## Mus musculus Eef1akmt1, EEF1A lysine methyltransferase 1 [Q9CY45]

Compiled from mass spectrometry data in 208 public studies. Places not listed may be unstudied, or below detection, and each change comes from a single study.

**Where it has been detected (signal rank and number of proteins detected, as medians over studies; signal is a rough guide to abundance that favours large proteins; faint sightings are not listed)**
dorsal root ganglion [#1000 of 8800 (2 studies, 820 to 1300)]
spinal cord macrophages [#1200 of 8400 (1 study)]
small cell lung cancer cells [#1300 of 5700 (1 study)]
pancreatic cancer cells [#1500 of 7100 (1 study)]
MIN6 cells [#2000 of 8300 (1 study)]
induced regulatory T cells [#1400 of 3800 (1 study)]
C2C12 myotubes [#1600 of 3600 (1 study)]
neuroblastoma tumor [#2400 of 8200 (2 studies, 2100 to 2800)]
morula [#1800 of 4300 (2 studies, 1500 to 2200)]
tenocytes [#2200 of 6200 (1 study)]
late 2-cell embryo [#2000 of 5200 (2 studies, 1900 to 2200)]
activated CD4+ T cells [#1900 of 4600 (2 studies, 1400 to 2500)]
RAW264.7 cells [#2300 of 6200 (1 study)]
immortalized bone marrow-derived macrophages [#2000 of 4400 (3 studies, 640 to 2200)]
J774A.1 cells [#1700 of 3200 (2 studies, 260 to 3100)]
pancreatic cancer organoids [#2300 of 5100 (1 study)]
lens fiber cells [#1500 of 2300 (1 study)]
naive CD4+ T cells [#2000 of 3800 (1 study)]
CD4+ T cells [#2700 of 7100 (6 studies, 2400 to 4500)]
iKras PDAC cells [#2300 of 5100 (1 study)]
cerebellum [#2700 of 6600 (5 studies, 1800 to 4500)]
microglia [#2800 of 6700 (2 studies, 1500 to 4100)]
gastrocnemius muscle [#2400 of 4700 (2 studies, 2100 to 2700)]
cortical neurons [#2800 of 6200 (2 studies, 2800 to 2900)]
quadriceps muscle [#2500 of 4700 (2 studies, 2000 to 3000)]
skeletal muscle [#2400 of 4200 (6 studies, 2200 to 4600)]
soleus muscle [#2600 of 5000 (2 studies, 2500 to 2800)]
heart [#2800 of 5500 (9 studies, middle half 2500 to 3600)]
MH22a cells [#3000 of 6300 (1 study)]
IMG microglial cells [#3300 of 7700 (2 studies, 3200 to 3400)]
retinal progenitor cells [#2600 of 4700 (1 study)]
Th2 cells [#3300 of 7200 (1 study)]
hippocampus [#3200 of 6700 (8 studies, middle half 2400 to 3800)]
spinal cord stem cell cultures [#2700 of 4900 (1 study)]
left ventricle [#2700 of 4900 (4 studies, 2600 to 2900)]
C2C12 cells [#3100 of 6100 (2 studies, 3000 to 3100)]
Ba/F3 cells [#2900 of 5300 (2 studies)]
embryo [#3000 of 5400 (2 studies, 2800 to 3100)]
pancreatic epithelial cells [#3000 of 5400 (1 study)]
T cells [#3500 of 7400 (1 study)]
cerebral cortex [#3400 of 7000 (5 studies, 1900 to 5200)]
γδT17 cells [#3200 of 6100 (1 study)]
right ventricle [#2900 of 4900 (3 studies, 2600 to 2900)]
diaphragm [#3300 of 6100 (1 study)]
embryonic cerebral cortex [#3300 of 6200 (2 studies, 2900 to 3600)]
blood progenitor cells [#3800 of 8300 (1 study)]
pancreas [#3800 of 7400 (2 studies, 3500 to 4100)]
NIH-3T3 cells [#3700 of 6800 (1 study)]
embryonic stem cells [#3600 of 6400 (8 studies, middle half 3300 to 3700)]
hematopoietic progenitor cells [#3700 of 6600 (1 study)]
testis [#4200 of 8400 (3 studies, 4100 to 4800)]
N9 microglia [#3600 of 6300 (1 study)]
cytotoxic T cells [#3800 of 6700 (4 studies, 3600 to 4200)]
CGR8 cells [#3600 of 6000 (1 study)]
CD8+ T cells [#3800 of 6800 (9 studies, middle half 3000 to 4300)]
B16-F10 cells [#4000 of 7400 (1 study)]
nucleus accumbens [#3400 of 5400 (1 study)]
podocytes [#4000 of 7400 (1 study)]
embryonic fibroblasts [#3900 of 6800 (13 studies, middle half 3400 to 4500)]
thymus [#4200 of 7900 (2 studies, 4000 to 4400)]
mIMCD3 cells [#3500 of 5500 (1 study)]
posterior presomitic mesoderm [#4100 of 7400 (1 study)]
gastruloids [#3400 of 5000 (1 study)]
cancer-associated fibroblasts [#3600 of 5500 (1 study)]
cortex [#3900 of 6700 (1 study)]
striatum [#4100 of 7200 (4 studies, 2100 to 5500)]
gonadal adipose tissue [#3900 of 6400 (1 study)]
hepatoma cells [#4600 of 8600 (1 study)]
brown adipose tissue [#3900 of 6100 (3 studies, 3800 to 5200)]
BV-2 cells [#3900 of 6200 (3 studies, 2800 to 4200)]
epididymal white adipose tissue [#4100 of 6700 (2 studies, 3200 to 4900)]
heart left ventricle [#3600 of 5100 (1 study)]
fibroblasts [#4500 of 7900 (1 study)]
colon [#4800 of 8800 (3 studies, 2700 to 6600)]
MutuDC cells [#4100 of 6400 (1 study)]
spleen [#4600 of 8200 (4 studies, 4400 to 5100)]
head [#3900 of 5800 (1 study)]
liver [#4400 of 7000 (13 studies, middle half 3600 to 5100)]
NSC-34 cells [#4200 of 6300 (1 study)]
pluripotent stem cells [#4400 of 7000 (1 study)]
anterior presomitic mesoderm [#4600 of 7500 (1 study)]
kidney [#4700 of 7700 (4 studies, 3700 to 5800)]
primary neurons [#5200 of 9200 (1 study)]
bone marrow-derived macrophages [#4400 of 6500 (3 studies, 3700 to 5300)]
splenic red pulp macrophages [#4400 of 6400 (1 study)]
brain [#4700 of 7400 (11 studies, middle half 4200 to 4800)]
ovary [#4900 of 7900 (1 study)]
round spermatids [#4600 of 7000 (1 study)]
cardiac outflow tract [#4400 of 6200 (1 study)]
pancreatic islets [#5100 of 8500 (2 studies, 4800 to 5400)]
small intestine [#4600 of 6900 (1 study)]
thalamus [#5300 of 8800 (1 study)]
sciatic nerve [#4700 of 7100 (2 studies, 4600 to 4900)]
stomach [#5100 of 8000 (2 studies, 5000 to 5200)]
large intestine [#5000 of 7300 (1 study)]
somites [#5100 of 7500 (1 study)]
gonadal white adipocytes [#5300 of 7600 (1 study)]
visceral adipose tissue [#6100 of 8700 (1 study)]

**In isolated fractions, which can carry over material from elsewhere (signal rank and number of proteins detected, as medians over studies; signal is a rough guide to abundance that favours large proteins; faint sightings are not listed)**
cerebral cortex, cytosol [#1600 of 8200 (1 study)]
hippocampus, cytosol [#1600 of 7800 (1 study)]
lung, nuclear extract [#2200 of 7400 (1 study)]

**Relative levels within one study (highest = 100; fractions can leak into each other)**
left ventricle 100, right ventricle 93, right atrium 45, left atrium 30
dorsal root ganglion 100, dorsal spinal cord 22, sciatic nerve 9
fractions of neural stem cells: cytosol 100, whole 60, nucleus 14

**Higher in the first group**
anti-CD40 + IL-4 (40 h) vs naive — B cells purified from lymph nodes of adult C57BL/6 mice — 2.7x (n=3)
anti-IgM (40 h) vs naive — B cells purified from lymph nodes of adult C57BL/6 mice — 2.8x (n=3)
anti-IgM + anti-CD40 (40 h) vs naive — B cells purified from lymph nodes of adult C57BL/6 mice — 3.1x (n=3)
anti-IgM + anti-CD40 + IL-4 (40 h) vs naive — B cells purified from lymph nodes of adult C57BL/6 mice — 4.1x (n=3)
anti-IgM + IL-4 (40 h) vs naive — B cells purified from lymph nodes of adult C57BL/6 mice — 4.7x (n=3)
day 3 vs day 0 of reprogramming, wild-type — mouse embryonic fibroblasts and early iPSC colonies during reprogramming with Yamanaka factors — 2.3x (n=3)
day 3 vs day 0 of reprogramming, CYLD-deficient — mouse embryonic fibroblasts and early iPSC colonies during reprogramming with Yamanaka factors — 2.9x (n=3)
Clpp knockout vs control, both with non-targeting siRNA — immortalized mouse embryonic fibroblasts — quantified only in CLPP KO (n=3)
Lonp1 siRNA knockdown (48 h) vs non-targeting siRNA — immortalized mouse embryonic fibroblasts — quantified only in LONP1 KD (n=3)
48 h of epiblast-like cell induction vs untreated — mouse embryonic stem cells (E14TG2a) differentiated towards epiblast-like cells — 3.8x (n=4)
72 h of epiblast-like cell induction vs untreated — mouse embryonic stem cells (E14TG2a) differentiated towards epiblast-like cells — 3.4x (n=4)
serum/LIF steady state vs 2iL ground state — mouse E14Tg2a embryonic stem cells — 2.3x (n=3)
epiblast-like stem cells (72 h) vs 2iL ground state — mouse E14Tg2a embryonic stem cells — 2.7x (n=3)
epiblast-like cells (48 h differentiation) vs naive embryonic stem cells, both wild type — epiblast-like cells differentiated for 48 h from mouse J1 embryonic stem cells vs naive mouse J1 embryonic stem cells cultured in 2i/LIF — 3.5x (n=3)
48 h vs 0 h — mouse embryonic stem cell-derived gastruloids — 1.5x (n=3)
72 h vs 0 h — mouse embryonic stem cell-derived gastruloids — 1.7x (n=3)
96 h vs 0 h — mouse embryonic stem cell-derived gastruloids — 2.6x (n=3)
120 h vs 0 h — mouse embryonic stem cell-derived gastruloids — 1.8x (n=3)
heterozygous Chchd10 mutant knock-in vs wild type — heart tissue of mice — 1.6x (n=4)
Pam3CSK4 priming then transfected Kdo2-lipid A vs untreated — immortalized bone-marrow-derived macrophages from mice — 1.6x (n=3)
Pam3CSK4 priming then transfected lipid IVa vs untreated — immortalized bone-marrow-derived macrophages from mice — 1.6x (n=3)
LPS (24 h) vs untreated, in MARCKS knockout cells — immortalized mouse macrophages with CRISPR MARCKS knockout — 1.8x (n=3)
high-fat diet-induced obesity vs chow-fed control — inguinal white adipose tissue of adult male C57BL/6J mice — 2.7x (n=5)
ethanol vs untreated, in Bbs4 knockout cells — mouse kidney medullary (KM) cells — quantified only in Bbs4 KO EtOH (n=3)
hepatocyte-specific Atg7 knockout vs control — cytoplasmic fraction of livers from 3-month-old C57BL/6 mice — 3.3x

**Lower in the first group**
Compound 27 Elovl1 inhibitor (7 days) vs vehicle — membrane fraction of bone marrow cells from INR leukemic mice co-cultured with bone marrow endothelial cells — 2.2x (n=3)
lysolecithin lesion at 7 dpi vs no injection — corpus callosum of mice — quantified only in 0 dpi control (n=4)
CYLD-deficient vs wild-type, day 3 of reprogramming — mouse embryonic fibroblasts and early iPSC colonies during reprogramming with Yamanaka factors — 1.7x (n=3)
CYLD-deficient vs wild-type, day 4 of reprogramming — mouse embryonic fibroblasts and early iPSC colonies during reprogramming with Yamanaka factors — 1.9x (n=3)
2i + LIF medium vs serum + LIF medium — 46C mouse embryonic stem cells — 2x (n=2)
COX10 knockout vs wild type — gastrocnemius muscle of adult male mice — 1.9x (n=3)
30% caloric restriction vs ad libitum feeding, both with vehicle — kidney of adult male C57Bl6 mice — quantified only in ad libitum (n=5)
Slc6a6 (TauT) knockout vs wild type — Lin-negative leukemia stem cells sorted from spleens of leukemic mice — 1.5x (n=5)
4F mini-oocytes (day 21) vs in vivo fully grown oocytes — oocyte-like cells (mini-oocytes) induced in culture from mouse embryonic stem cells vs fully grown oocytes collected from ovaries of mice — 2.1x (n=3)
postnatal day 15 vs day 10 — oocytes isolated from mouse ovaries — 1.6x (n=6)
24 h 2D culture of primary hepatocytes vs whole liver — primary hepatocytes isolated from liver of adult male C57BL/6NTac mice and 2D-cultured vs liver of adult male C57BL/6NTac mice — 1.6x (n=8)
Pkp2 conditional knockout vs control — right ventricle of mice — 1.7x (n=5)
high-fat diet, L-NAME and chronic hypoxia vs standard chow diet — right ventricle of adult mice — 1.6x (n=4)

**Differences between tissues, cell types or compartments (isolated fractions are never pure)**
dorsal spinal cord vs dorsal root ganglia — Mus musculus — 4.6x lower (n=6)
BFP-positive vs reporter-negative cells — FACS-sorted cells from mouse embryonic stem cell-derived gastruloids — 1.7x higher (n=3)
left atrium vs left ventricle — heart tissue of mice — 3.2x lower (n=3)
lung vs liver, ZT7 — Mus musculus nuclear extract — 1.5x higher (n=3)
nucleus vs cytosol — mouse neural stem cells — 6.7x lower (n=4)
pDC vs cDC1 — Mus musculus — 1.9x higher (n=4)
right atrium vs right ventricle — heart tissue of mice — 2.1x lower (n=3)

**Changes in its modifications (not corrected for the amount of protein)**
S2 phosphorylation (Q9CY45): JAK2 V617F vs wild-type JAK2, both untreated — mouse Ba/F3 pro-B cells expressing JAK2 — 1.8x higher (n=4)
S2 phosphorylation (Q9CY45): ruxolitinib and EPO vs EPO alone, wild-type JAK2 — mouse Ba/F3 pro-B cells expressing JAK2 — 1.9x higher (n=4)
S2 phosphorylation (Q9CY45): P301S (PS19) tauopathy model vs wild type — brain (anterior left hemisphere) of mice — 1.9x lower (n=4)
S2 and/or S4 phosphorylation (Q9CY45): ErbB2 knock-in with ERRα knockout vs wild type — hearts of 15-week-old male FVB mice — 2.2x lower (n=5)
S4 phosphorylation (Q9CY45): JAK2 V617F vs wild-type JAK2, both untreated — mouse Ba/F3 pro-B cells expressing JAK2 — 1.8x higher (n=4)
S4 phosphorylation (Q9CY45): ruxolitinib and EPO vs EPO alone, wild-type JAK2 — mouse Ba/F3 pro-B cells expressing JAK2 — 1.9x higher (n=4)
S4 phosphorylation (Q9CY45): Ybx1 shRNA knockdown vs non-targeting shRNA — mouse Ba/F3 pro-B cells expressing JAK2 V617F — 1.8x higher (n=4)